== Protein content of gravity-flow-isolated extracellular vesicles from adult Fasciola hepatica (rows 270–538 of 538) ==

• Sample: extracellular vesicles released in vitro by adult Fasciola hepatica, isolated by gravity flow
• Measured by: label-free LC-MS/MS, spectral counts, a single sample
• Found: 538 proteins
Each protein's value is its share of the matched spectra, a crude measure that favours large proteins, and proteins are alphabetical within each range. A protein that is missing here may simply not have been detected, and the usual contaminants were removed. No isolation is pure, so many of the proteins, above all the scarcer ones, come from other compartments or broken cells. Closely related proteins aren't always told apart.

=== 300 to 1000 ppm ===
Gene,Protein
act,Actin
B8R1B1,Alpha crystallin-containing small heat shock protein
CaBP2,Calcium binding protein
cmd-2,Calmodulin-like protein 2 (CaM2)
D915_000011,6-phosphofructokinase
D915_000264,Actin protein 3B
D915_000292,Uncharacterized protein
D915_000350,Uncharacterized protein
D915_000410,Stress-induced-phosphoprotein 1
D915_000441,Vacuolar protein-sorting-associated protein 25
D915_000514,Exocyst complex component 1
D915_000539,Calcium binding protein
D915_000610,Muscle LIM protein 1
D915_000618,Uncharacterized protein
D915_000632,C2 domain-containing protein
D915_000758,Uncharacterized protein
D915_000862,Rab effector MyRIP
D915_000910,Cation efflux protein: zinc transporter
D915_000996,Annexin
D915_001076,Tubulin polymerization-promoting protein
D915_001119,Ras domain containing protein
D915_001189,calcium/calmodulin-dependent protein kinase
D915_001250,Rab GDP dissociation inhibitor
D915_001314,Tip120
D915_001366,Tegumental antigen
D915_001420,Lysosomal protein NCU-G1-B
D915_001421,Glutathione S-transferase omega class
D915_001424,cAMP-dependent protein kinase catalytic subunit alpha
D915_001470,SID1 transmembrane family member 1
D915_001658,Mast cell tryptase
D915_001696,Trematode PH-like domain-containing protein
D915_001711,Carboxylic ester hydrolase
D915_001718,Propionyl-CoA carboxylase alpha chain
D915_001810,V-type proton ATPase subunit G
D915_001958,Tetraspanin
D915_001969,Acid sphingomyelinase phosphodiesterase 3a
D915_001978,Dynein light chain Tctex-type 1
D915_002061,P25-alpha domain containing protein
D915_002138,16 kDa calcium-binding protein
D915_002362,protein-synthesizing GTPase
D915_002379,Topoisomerase (DNA) II binding protein 1
D915_002394,Tetraspanin
D915_002473,Density-regulated protein
D915_002557,Purine nucleoside phosphorylase
D915_002581,Synaptic vesicle membrane protein VAT 1
D915_002624,Uncharacterized protein
D915_002683,Neutral and basic amino acid transport protein rBAT
D915_002901,glutathione transferase
D915_002915,Ectonucleoside triphosphate diphosphohydrolase
D915_003049,"WD domain, G-beta repeat protein"
D915_003074,EF-hand domain-containing protein
D915_003103,Ankyrin repeat-containing
D915_003108,NAD+ nucleosidase
D915_003116,RAP (Vertebrate Rap GTPase family)
D915_003146,Fatty acid-binding protein type V
D915_003152,PDZ domain-containing protein
D915_003185,Tegument antigen
D915_003271,Non-muscle myosin II heavy chain
D915_003292,Glucose-6-phosphate isomerase
D915_003299,IST1 homolog
D915_003311,Calcium-transporting ATPase
D915_003330,Guanine nucleotide-binding protein subunit alpha
D915_003331,Uncharacterized protein
D915_003342,Myoglobin 2
D915_003395,Serine/threonine-protein phosphatase
D915_003413,N-myc downstream regulated
D915_003450,Major egg antigen
D915_003465,Basigin
D915_003574,Uncharacterized protein
D915_003631,Ferritin
D915_003735,Ezrin-radixin-moesin-binding phosphoprotein 50
D915_003765,Regulator of microtubule dynamics protein 1
D915_003795,Neural Wiskott-Aldrich syndrome protein
D915_003841,Chloride channel protein
D915_003856,"3'(2'),5'-bisphosphate nucleotidase 1"
D915_003857,Uncharacterized protein
D915_003952,Solute carrier family 2 facilitated glucose transporter member 3
D915_004011,Aquaporin
D915_004028,Multi-domain cystatin
D915_004198,Equilibrative nucleoside transporter 1
D915_004236,START domain-containing protein 10
D915_004311,EF-hand domain-containing protein
D915_004351,Solute carrier family 2 facilitated glucose transporter member 3
D915_004362,Dehydrogenase
D915_004368,Glycoside hydrolase subgroup catalytic core
D915_004446,UMA domain-containing protein
D915_004661,S-methyl-5'-thioadenosine phosphorylase
D915_004774,Asparaginase
D915_004835,EF-hand domain-containing protein
D915_004845,Branched-chain-amino-acid aminotransferase
D915_004867,Ras GTP-binding protein Rho1
D915_004986,Uncharacterized protein
D915_005140,RAB27B member RAS oncogene family
D915_005234,Peptidyl-prolyl cis-trans isomerase
D915_005255,Dynein molecular motor protein light chain
D915_005370,Tubulin alpha chain
D915_005381,Guanosine-diphosphatase
D915_005474,Ferritin
D915_005509,Methionine aminopeptidase 2
D915_005523,Eukaryotic translation initiation factor 3 subunit J
D915_005536,Uncharacterized protein
D915_005540,Phospholipase DDHD1
D915_005616,Rna polymerase ii transcription elongation factor elongin/siii subunit elongin b
D915_005617,Activator of 90 kDa heat shock protein ATPase 1
D915_005656,C2 domain-containing protein
D915_005694,"Beta-1,4-galactosyltransferase"
D915_005768,Ras protein Rab-2B
D915_005851,Ras protein m ras
D915_005894,Low affinity sodium-glucose cotransporter
D915_005913,Dynein light chain
D915_005976,Solute carrier family 35 member F6
D915_005989,Uncharacterized protein
D915_006130,Dynein light chain
D915_006131,Dynein light chain
D915_006159,Sodium/hydrogen exchanger
D915_006235,Aldo-keto reductase
D915_006237,1-phosphatidylinositol-5-phosphate 4-kinase
D915_006319,Tropomyosin
D915_006374,Solute carrier family 12 member 9
D915_006385,V-type proton ATPase subunit H
D915_006391,maleylacetoacetate isomerase
D915_006393,Cathepsin B4
D915_006471,Programmed cell death protein 6
D915_006516,small monomeric GTPase
D915_006522,CUB domain-containing protein
D915_006540,Small GTP-binding protein Rab1
D915_006571,RAS small monomeric GTPase Rab6
D915_006787,Translation machinery-associated protein 20
D915_006815,Glutathione peroxidase
D915_006870,Solute carrier family 43 member 3
D915_006991,Tubulin polymerization-promoting protein
D915_007060,Glutamate-cysteine ligase
D915_007128,Thyroid hormone receptor interactor 10
D915_007179,Transcription regulator
D915_007210,Trematode PH-like domain-containing protein
D915_007444,Nuclear transport factor 2
D915_007453,Leucine-rich repeat-containing protein 23
D915_007597,Golgi-associated plant pathogenesis protein 1
D915_007645,Charged multivesicular body protein 3
D915_007646,Charged multivesicular body protein 3
D915_007716,Calpain-5
D915_007728,non-specific serine/threonine protein kinase
D915_007766,AP-2 complex subunit alpha
D915_007900,Drug transporter
D915_007906,T-complex protein 1 subunit epsilon
D915_007943,Dynein light chain
D915_007964,Heat shock protein heat shock protein 90 alpha
D915_007995,T-complex protein 1 subunit delta
D915_008167,Flotillin
D915_008168,Profilin
D915_008233,Feline leukemia virus subgroup C receptor protein 1
D915_008350,Lysosomal dipeptide transporter MFSD1
D915_008405,Calmodulin C
D915_008611,protein kinase C
D915_008637,Tyrosine 3-monooxygenase/tryptophan 5-monooxygenase activation protein theta polypeptide
D915_008640,Hepatocyte growth factor-regulated tyrosine kinase substrate
D915_008653,Ataxia telangiectasia mutated family protein
D915_008680,Suppression of tumorigenicity 13 (Colon carcinoma) (Hsp70 interacting protein)
D915_008755,Major facilitator superfamily (MFS) profile domain-containing protein
D915_008766,Chaperonin containing T-complex polypeptide subunit zeta
D915_008876,FERM domain-containing protein 3
D915_008880,Phosphatase 1B
D915_008922,FAD dependent oxidoreductase
D915_008972,Signal transducing adaptor molecule
D915_009172,Ubiquitin-fold modifier-conjugating enzyme 1
D915_009237,Serine/threonine-protein phosphatase regulatory subunit A alpha
D915_009263,H(+)-transporting two-sector ATPase
D915_009343,Tetratricopeptide repeat protein 39B
D915_009627,Hemoglobinase
D915_009633,HECT-type E3 ubiquitin transferase
D915_009643,Heme-binding protein 1
D915_009647,Developmentally-regulated GTP-binding protein 1
D915_009699,T-complex protein 1 subunit alpha
D915_009733,Guanine nucleotide-binding protein subunit beta
D915_009749,peptidylprolyl isomerase
D915_009799,Hydroxyacylglutathione hydrolase cytoplasmic
D915_009852,Phosphoglycerate mutase
D915_009880,LITAF domain-containing protein
D915_009961,H(+)-transporting two-sector ATPase
D915_010101,non-specific serine/threonine protein kinase
D915_010217,Programmed cell death protein 6
D915_010314,Acyl-CoA-binding protein 2
D915_010345,XPG N-terminal domain-containing protein
D915_010376,Eukaryotic translation initiation factor 4H
D915_010380,dipeptidyl-peptidase III
D915_010436,AQP-1
D915_010513,Ras protein Rab-5C
D915_010564,GTP-binding protein
D915_010603,Cell cycle control protein 50A
D915_010663,Transcription factor BTF3
D915_010779,Prostaglandin e synthase
D915_010873,ATPase H+ transporting lysosomal 31 kDa V1 subunit E
D915_010961,RuvB-like helicase
D915_010994,Microtubule-associated protein RP/EB family member
D915_011126,Saposin B-type domain-containing protein
FHB240107_LOCUS4486,ABC transporter domain-containing protein
FHB240107_LOCUS6546,SCP domain-containing protein
FHB240107_LOCUS6547,SCP domain-containing protein
P31670,Glutathione S-transferase class-mu 26 kDa isozyme 47
Q7M4G0,Fatty acid-binding protein Fh15
SPINT,Kunitz

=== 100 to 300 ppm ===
Gene,Protein name
D915_000234,Molecular chaperone DnaK
D915_000265,methylmalonyl-CoA mutase
D915_000570,Dynein light chain
D915_001342,Tubulin beta chain
D915_001533,"phosphoglucomutase (alpha-D-glucose-1,6-bisphosphate-dependent)"
D915_001770,dynamin GTPase
D915_001894,Active breakpoint cluster region protein
D915_002039,NAD(+) kinase
D915_002137,16 kDa calcium-binding protein
D915_002209,Aminopeptidase
D915_002248,palmitoyl-protein hydrolase
D915_002486,cGMP dependent protein kinase
D915_002539,GTP-binding protein rho2
D915_002565,ABC-type glutathione-S-conjugate transporter
D915_002637,Ubiquitin-fold modifier 1
D915_002910,Vacuolar-sorting protein SNF8
D915_003340,Hemoglobin F2
D915_003440,Uncharacterized protein
D915_003534,RNA helicase
D915_003603,AP complex subunit beta
D915_003630,Ferritin
D915_003725,Unconventional myosin-XV
D915_003946,RuvB-like helicase
D915_004190,Uncharacterized protein
D915_004225,F-actin-capping protein subunit beta
D915_004284,Epsin-2 (EPS-15-interacting protein 2) (Intersectin-EH-binding protein 2)
D915_004322,Glutaredoxin
D915_004411,Uncharacterized protein
D915_004415,Thioredoxin domain-containing protein 17
D915_004421,Uncharacterized protein
D915_004454,Exocyst complex component 8
D915_004522,Thimet oligopeptidase
D915_004606,non-specific serine/threonine protein kinase
D915_004942,alanine transaminase
D915_005444,Uncharacterized protein
D915_005896,Actin protein 2 B
D915_005991,C2 calcium lipid binding region CaLB
D915_006004,glycerol-3-phosphate dehydrogenase (NAD(+))
D915_006074,NWD1/2-like winged helix-turn-helix domain-containing protein
D915_006420,Rnase l inhibitor abc superfamily
D915_006474,Regulator of nonsense transcripts 1
D915_006479,Glutathione synthetase
D915_006524,Palmitoyl-protein thioesterase 1
D915_006563,Arf-GAP with dual PH domain-containing protein 1
D915_006727,Defective in cullin neddylation protein
D915_006793,Voltage-dependent anion-selective channel protein 2
D915_007373,CD59-like protein
D915_007394,Cadherin EGF LAG seven-pass G-type receptor 3
D915_007426,Arachidonate 5-lipoxygenase
D915_007699,Acyl-coenzyme A thioesterase 8
D915_007833,"10 kDa heat shock protein, mitochondrial"
D915_007872,Ulk1 protein
D915_007885,Eukaryotic translation initiation factor 5B
D915_008443,CaM3
D915_008487,Tubulin-specific chaperone A
D915_008917,Essential myosin light chain
D915_009344,Tetratricopeptide repeat protein 39A
D915_009546,BAR domain protein
D915_009700,Cathepsin d lysosomal aspartyl protease
D915_009739,Cytosolic Cu-Zn superoxide dismutase
D915_010052,Regulator of nonsense transcripts protein
D915_010427,Phosphomannomutase
D915_010591,Kinesin protein
D915_010687,Bis(5'-adenosyl)-triphosphatase enpp4
D915_010883,WW domain-binding protein 2
D915_011023,Ubiquitin carboxyl terminal hydrolase 5
D915_011133,CCT-gamma
Srp2,Serine protease inhibitor 2